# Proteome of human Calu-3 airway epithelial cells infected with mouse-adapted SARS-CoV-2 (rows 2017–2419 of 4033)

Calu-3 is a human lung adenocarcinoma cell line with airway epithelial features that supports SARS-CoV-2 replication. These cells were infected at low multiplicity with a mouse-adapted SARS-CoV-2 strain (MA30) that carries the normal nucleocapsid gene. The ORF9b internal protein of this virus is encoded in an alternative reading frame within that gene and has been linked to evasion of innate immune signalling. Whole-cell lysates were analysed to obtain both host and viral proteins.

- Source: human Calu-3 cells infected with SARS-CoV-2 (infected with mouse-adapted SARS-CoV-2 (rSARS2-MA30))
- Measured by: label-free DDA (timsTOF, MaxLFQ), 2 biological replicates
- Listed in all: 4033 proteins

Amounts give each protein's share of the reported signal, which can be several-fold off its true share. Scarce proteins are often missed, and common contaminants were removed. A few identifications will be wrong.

| gene | share (ppm) | detected in |
| --- | --- | --- |
| TMEM70 | 92 | 2/2 |
| TNKS1BP1 | 92 | 2/2 |
| FAM50A | 92 | 2/2 |
| PRPF4 | 92 | 2/2 |
| UAP1 | 92 | 2/2 |
| ARL6IP5 | 92 | 2/2 |
| PPP6C | 92 | 2/2 |
| AKR1C1 | 92 | 2/2 |
| B4GALT1 | 92 | 2/2 |
| TRIP10 | 92 | 2/2 |
| RELA | 92 | 2/2 |
| ERGIC3 | 92 | 2/2 |
| MTREX | 91 | 2/2 |
| SUN2 | 91 | 2/2 |
| NDUFA6 | 91 | 2/2 |
| CDK2 | 91 | 2/2 |
| GALK1 | 91 | 2/2 |
| RAD21 | 91 | 2/2 |
| EPS15 | 91 | 2/2 |
| ATP8B1 | 91 | 2/2 |
| PEX11B | 91 | 2/2 |
| BIN1 | 91 | 2/2 |
| PTGR1 | 91 | 2/2 |
| MTCH1 | 91 | 2/2 |
| MYO18A | 91 | 2/2 |
| TCN1 | 91 | 2/2 |
| MAPRE2 | 91 | 2/2 |
| SPPL2A | 91 | 2/2 |
| VAC14 | 91 | 2/2 |
| PDK3 | 91 | 2/2 |
| USP10 | 91 | 2/2 |
| TLCD4 | 90 | 2/2 |
| DCPS | 90 | 2/2 |
| GLMN | 90 | 2/2 |
| ABHD11 | 90 | 2/2 |
| HPCAL1 | 90 | 2/2 |
| VPS51 | 90 | 2/2 |
| HMGN5 | 90 | 2/2 |
| CEACAM1 | 90 | 2/2 |
| MTPN | 90 | 2/2 |
| MRPL43 | 90 | 2/2 |
| PRKCA | 90 | 2/2 |
| NIPSNAP3A | 90 | 2/2 |
| MIPEP | 90 | 2/2 |
| MRPS9 | 90 | 2/2 |
| RETSAT | 90 | 2/2 |
| CLMN | 90 | 2/2 |
| ANKFY1 | 90 | 2/2 |
| CERS6 | 90 | 2/2 |
| SEC24A | 90 | 2/2 |
| PXMP4 | 90 | 2/2 |
| HERC4 | 90 | 2/2 |
| AIG1 | 89 | 2/2 |
| PPP1R8 | 89 | 2/2 |
| FKBP9 | 89 | 2/2 |
| LACTB | 89 | 2/2 |
| OGT | 89 | 2/2 |
| LLGL2 | 89 | 2/2 |
| RAP1GDS1 | 89 | 2/2 |
| PPP6R3 | 89 | 2/2 |
| B3GALT5 | 89 | 2/2 |
| ESYT2 | 89 | 2/2 |
| TMED3 | 89 | 2/2 |
| ATP2C1 | 89 | 2/2 |
| ACTR10 | 89 | 2/2 |
| NPTN | 89 | 2/2 |
| SYNJ2BP | 89 | 2/2 |
| UQCRFS1 | 89 | 2/2 |
| MET | 89 | 2/2 |
| RPP30 | 89 | 2/2 |
| TRAF2 | 89 | 2/2 |
| RAP2B | 89 | 2/2 |
| CLIC4 | 89 | 2/2 |
| TBCE | 88 | 2/2 |
| STX7 | 88 | 2/2 |
| CARMIL1 | 88 | 2/2 |
| MORF4L1 | 88 | 2/2 |
| ARFGAP2 | 88 | 2/2 |
| NMI | 88 | 2/2 |
| SPRYD4 | 88 | 2/2 |
| METAP2 | 88 | 2/2 |
| GAPVD1 | 88 | 2/2 |
| ATP5MC2 | 88 | 2/2 |
| UTP4 | 88 | 2/2 |
| NBEAL2 | 88 | 2/2 |
| ADNP | 88 | 2/2 |
| ARFIP2 | 88 | 2/2 |
| DHRS3 | 88 | 2/2 |
| RFC5 | 88 | 2/2 |
| RCOR1 | 88 | 2/2 |
| LDLR | 87 | 2/2 |
| ATP6V1C1 | 87 | 2/2 |
| SLC25A17 | 87 | 2/2 |
| ATP6AP1 | 87 | 2/2 |
| CPSF3 | 87 | 2/2 |
| TACO1 | 87 | 2/2 |
| CLUH | 87 | 2/2 |
| MRPS28 | 87 | 2/2 |
| NUP58 | 87 | 2/2 |
| COPS7B | 87 | 2/2 |
| CISD2 | 87 | 2/2 |
| DIDO1 | 87 | 2/2 |
| SNRNP40 | 87 | 2/2 |
| COG4 | 87 | 2/2 |
| RBM25 | 86 | 2/2 |
| NUP54 | 86 | 2/2 |
| PARVA | 86 | 2/2 |
| GNL1 | 86 | 2/2 |
| ACAP2 | 86 | 2/2 |
| NUP214 | 86 | 2/2 |
| CDK6 | 86 | 2/2 |
| DOCK7 | 86 | 2/2 |
| CMAS | 86 | 2/2 |
| HEATR1 | 86 | 2/2 |
| RFC2 | 86 | 2/2 |
| IFT25 | 86 | 2/2 |
| DYNLT1 | 86 | 2/2 |
| ACADS | 86 | 2/2 |
| ARL3 | 86 | 2/2 |
| PATL1 | 86 | 2/2 |
| CCDC6 | 86 | 2/2 |
| CKAP4 | 86 | 2/2 |
| ECI2 | 85 | 2/2 |
| SRPK1 | 85 | 2/2 |
| BAG2 | 85 | 2/2 |
| LAMB3 | 85 | 2/2 |
| GEMIN4 | 85 | 2/2 |
| TRIP11 | 85 | 2/2 |
| CTSS | 85 | 2/2 |
| SART3 | 85 | 2/2 |
| OSBPL8 | 85 | 2/2 |
| PPP1R12A | 85 | 2/2 |
| TP53I3 | 85 | 2/2 |
| PSMB9 | 85 | 2/2 |
| CCNB1 | 85 | 2/2 |
| FAM91A1 | 85 | 2/2 |
| ANKRD22 | 85 | 2/2 |
| NHEJ1 | 85 | 2/2 |
| ERBIN | 85 | 2/2 |
| PRP4K | 85 | 2/2 |
| PLXNB2 | 85 | 2/2 |
| DDX27 | 85 | 2/2 |
| LCLAT1 | 85 | 2/2 |
| CALU | 85 | 2/2 |
| UTP20 | 85 | 2/2 |
| GEMIN5 | 85 | 2/2 |
| MT-ND1 | 85 | 2/2 |
| SGPL1 | 84 | 2/2 |
| CDK11B | 84 | 2/2 |
| ATP6AP2 | 84 | 2/2 |
| MRPL10 | 84 | 2/2 |
| OVCA2 | 84 | 2/2 |
| ZNF326 | 84 | 2/2 |
| BIRC6 | 84 | 2/2 |
| SDF4 | 84 | 2/2 |
| SF3B6 | 84 | 2/2 |
| HMGCL | 84 | 2/2 |
| RAB3GAP1 | 84 | 2/2 |
| LDAH | 84 | 2/2 |
| HDHD2 | 84 | 2/2 |
| MRPS30 | 84 | 2/2 |
| SCCPDH | 84 | 2/2 |
| IL1RN | 84 | 2/2 |
| DUSP3 | 84 | 2/2 |
| MRPL21 | 84 | 2/2 |
| SMC2 | 84 | 2/2 |
| AK1 | 84 | 2/2 |
| ACOT8 | 84 | 2/2 |
| CASP6 | 84 | 2/2 |
| BCS1L | 83 | 2/2 |
| MRPS35 | 83 | 2/2 |
| PDCD11 | 83 | 2/2 |
| YLPM1 | 83 | 2/2 |
| CNOT9 | 83 | 2/2 |
| RBM12 | 83 | 2/2 |
| ATP6V0A1 | 83 | 2/2 |
| NUDCD2 | 83 | 2/2 |
| WDR77 | 83 | 2/2 |
| COX5B | 83 | 1/2 |
| PRPSAP1 | 83 | 2/2 |
| TOR4A | 83 | 2/2 |
| RUSF1 | 83 | 2/2 |
| GLCE | 83 | 2/2 |
| PSMB8 | 83 | 2/2 |
| SERPINB2 | 83 | 2/2 |
| RAB32 | 82 | 2/2 |
| RHEB | 82 | 2/2 |
| ABCF2 | 82 | 2/2 |
| KIF11 | 82 | 2/2 |
| ATP6V1H | 82 | 2/2 |
| COX6C | 82 | 2/2 |
| SNX12 | 82 | 2/2 |
| AP3S1 | 82 | 2/2 |
| SEC63 | 82 | 2/2 |
| RRS1 | 82 | 2/2 |
| EPS8 | 82 | 2/2 |
| SMC1A | 82 | 2/2 |
| SKIC2 | 82 | 2/2 |
| PKN2 | 82 | 2/2 |
| TNPO3 | 82 | 2/2 |
| MACROH2A2 | 82 | 2/2 |
| EMC2 | 82 | 2/2 |
| SLC30A7 | 82 | 2/2 |
| PTPRF | 82 | 2/2 |
| FN3KRP | 82 | 2/2 |
| ILKAP | 82 | 2/2 |
| CUL4B | 82 | 2/2 |
| PMM2 | 82 | 2/2 |
| RDH13 | 82 | 2/2 |
| NTPCR | 82 | 2/2 |
| PRKAA1 | 82 | 2/2 |
| TBC1D23 | 82 | 2/2 |
| KPNA3 | 81 | 2/2 |
| SUPT4H1 | 81 | 2/2 |
| IGBP1 | 81 | 2/2 |
| SYAP1 | 81 | 2/2 |
| MT-CO3 | 81 | 1/2 |
| GBF1 | 81 | 2/2 |
| SLC44A1 | 81 | 2/2 |
| YTHDF1 | 81 | 2/2 |
| OCRL | 81 | 2/2 |
| BAIAP2 | 81 | 2/2 |
| RAB3GAP2 | 81 | 2/2 |
| NDC1 | 81 | 2/2 |
| TMEM209 | 81 | 2/2 |
| CCNK | 81 | 2/2 |
| TIMM50 | 81 | 1/2 |
| ECHDC1 | 81 | 2/2 |
| MAVS | 81 | 2/2 |
| STAT6 | 81 | 2/2 |
| ABR | 81 | 2/2 |
| AQR | 80 | 2/2 |
| ARHGEF16 | 80 | 2/2 |
| PECR | 80 | 2/2 |
| TUBG1 | 80 | 2/2 |
| THOC3 | 80 | 2/2 |
| LAMC2 | 80 | 2/2 |
| SSH3 | 80 | 2/2 |
| MCU | 80 | 2/2 |
| TIMM44 | 80 | 2/2 |
| HLA-DRA | 80 | 2/2 |
| RHBDD2 | 80 | 1/2 |
| DLG1 | 80 | 2/2 |
| MRPL53 | 80 | 2/2 |
| AAGAB | 80 | 1/2 |
| NUP37 | 80 | 2/2 |
| ITPK1 | 80 | 2/2 |
| TCOF1 | 80 | 2/2 |
| TRIP6 | 80 | 2/2 |
| MINPP1 | 80 | 2/2 |
| AGFG1 | 79 | 2/2 |
| UQCC1 | 79 | 2/2 |
| MRPL3 | 79 | 2/2 |
| PTK2 | 79 | 2/2 |
| ODR4 | 79 | 2/2 |
| DHPS | 79 | 2/2 |
| TM9SF1 | 79 | 2/2 |
| TBC1D10B | 79 | 2/2 |
| QPCTL | 79 | 2/2 |
| SLC25A22 | 79 | 2/2 |
| C3 | 79 | 2/2 |
| ARHGAP8 | 79 | 2/2 |
| RANBP3 | 79 | 2/2 |
| SMCHD1 | 79 | 2/2 |
| SKIC3 | 79 | 2/2 |
| AKT1 | 79 | 2/2 |
| SNX6 | 79 | 2/2 |
| PBDC1 | 79 | 2/2 |
| BCL2L13 | 79 | 2/2 |
| HBS1L | 79 | 2/2 |
| OSBPL2 | 79 | 2/2 |
| DEGS1 | 79 | 2/2 |
| TBC1D9B | 79 | 2/2 |
| NUP35 | 79 | 2/2 |
| PRPF6 | 79 | 2/2 |
| PARL | 79 | 2/2 |
| SNX9 | 79 | 2/2 |
| USP24 | 79 | 2/2 |
| ECPAS | 79 | 2/2 |
| ALG12 | 79 | 2/2 |
| EIF4E2 | 79 | 2/2 |
| EPN1 | 79 | 2/2 |
| UTRN | 79 | 2/2 |
| SNRPF | 78 | 2/2 |
| PIK3R1 | 78 | 2/2 |
| GPC4 | 78 | 2/2 |
| GALC | 78 | 2/2 |
| OCLN | 78 | 2/2 |
| PLRG1 | 78 | 2/2 |
| NUBP2 | 78 | 2/2 |
| RTCA | 78 | 2/2 |
| CIB1 | 78 | 2/2 |
| MTCL1 | 78 | 2/2 |
| BYSL | 78 | 2/2 |
| PLCB3 | 78 | 2/2 |
| PPP6R1 | 78 | 2/2 |
| PLA2G4A | 78 | 2/2 |
| NUP88 | 78 | 2/2 |
| C11orf54 | 78 | 2/2 |
| TSPAN8 | 78 | 2/2 |
| POLR1B | 78 | 2/2 |
| CTPS2 | 78 | 2/2 |
| GTF3C2 | 78 | 2/2 |
| ARF5 | 78 | 2/2 |
| EXOSC2 | 78 | 2/2 |
| STAT2 | 77 | 2/2 |
| PHKB | 77 | 2/2 |
| POLR2H | 77 | 2/2 |
| LANCL1 | 77 | 2/2 |
| MAN2A1 | 77 | 2/2 |
| NARS2 | 77 | 2/2 |
| DDX60L | 77 | 2/2 |
| CTNNBL1 | 77 | 2/2 |
| VMP1 | 77 | 2/2 |
| ATXN2L | 77 | 2/2 |
| NOL6 | 77 | 2/2 |
| NCAPH | 77 | 2/2 |
| PTER | 77 | 2/2 |
| DDX56 | 77 | 2/2 |
| TPX2 | 77 | 2/2 |
| APPL1 | 77 | 2/2 |
| AHCYL1 | 77 | 2/2 |
| SF3B5 | 77 | 2/2 |
| PPP4C | 77 | 2/2 |
| AP1S3 | 77 | 2/2 |
| DNAJC3 | 77 | 2/2 |
| HSF1 | 77 | 2/2 |
| UBAP2 | 76 | 1/2 |
| SEC16A | 76 | 2/2 |
| SWAP70 | 76 | 2/2 |
| LMCD1 | 76 | 2/2 |
| OS9 | 76 | 2/2 |
| CUL2 | 76 | 2/2 |
| EEA1 | 76 | 2/2 |
| LRRC40 | 76 | 2/2 |
| PPP2R5A | 76 | 2/2 |
| THOC5 | 76 | 2/2 |
| AFG3L2 | 76 | 2/2 |
| CUL1 | 76 | 2/2 |
| DHODH | 76 | 2/2 |
| ACOT2 | 76 | 2/2 |
| GTF3C1 | 76 | 2/2 |
| ARHGAP35 | 76 | 2/2 |
| CDK12 | 76 | 2/2 |
| GCAT | 76 | 2/2 |
| GOLIM4 | 76 | 2/2 |
| POLDIP2 | 76 | 2/2 |
| SPCS3 | 75 | 2/2 |
| UBXN1 | 75 | 2/2 |
| NUDT16 | 75 | 2/2 |
| LGALSL | 75 | 2/2 |
| PNPLA2 | 75 | 2/2 |
| THOC1 | 75 | 2/2 |
| DHX30 | 75 | 2/2 |
| IGF2BP1 | 75 | 2/2 |
| NFKB1 | 75 | 2/2 |
| EXOC5 | 75 | 2/2 |
| SEH1L | 75 | 2/2 |
| UBA3 | 75 | 2/2 |
| RABL6 | 75 | 2/2 |
| TPP2 | 75 | 2/2 |
| PTCD3 | 75 | 2/2 |
| ALDH1B1 | 75 | 2/2 |
| MRRF | 75 | 2/2 |
| XRCC1 | 75 | 2/2 |
| DDX55 | 75 | 2/2 |
| MGAT2 | 75 | 2/2 |
| NHLRC2 | 75 | 2/2 |
| NUP153 | 75 | 2/2 |
| CNNM4 | 75 | 2/2 |
| LMO7 | 75 | 2/2 |
| MT-CYB | 75 | 1/2 |
| TNIK | 75 | 2/2 |
| MVB12A | 75 | 2/2 |
| TBC1D15 | 75 | 2/2 |
| MRPL45 | 75 | 2/2 |
| PAK4 | 75 | 2/2 |
| FUCA1 | 75 | 2/2 |
| NUBP1 | 74 | 1/2 |
| SLC25A12 | 74 | 2/2 |
| THOP1 | 74 | 2/2 |
| YIPF6 | 74 | 2/2 |
| WBP2 | 74 | 2/2 |
| WDR3 | 74 | 2/2 |
| APPL2 | 74 | 2/2 |
| PDHX | 74 | 2/2 |
| ALG8 | 74 | 2/2 |
| TOM1 | 74 | 2/2 |
| ABI1 | 74 | 2/2 |
| TMEM87A | 74 | 2/2 |
| IPO11 | 74 | 2/2 |
| TMEM41A | 74 | 2/2 |
| INPPL1 | 74 | 2/2 |
| OXCT1 | 74 | 2/2 |
| SDR39U1 | 74 | 2/2 |
| GNB4 | 74 | 2/2 |
| COMMD9 | 74 | 2/2 |
| TCERG1 | 74 | 2/2 |
| MOV10 | 73 | 2/2 |
| FDXR | 73 | 2/2 |
| RABGAP1 | 73 | 2/2 |
| BPHL | 73 | 2/2 |
| CHTOP | 73 | 2/2 |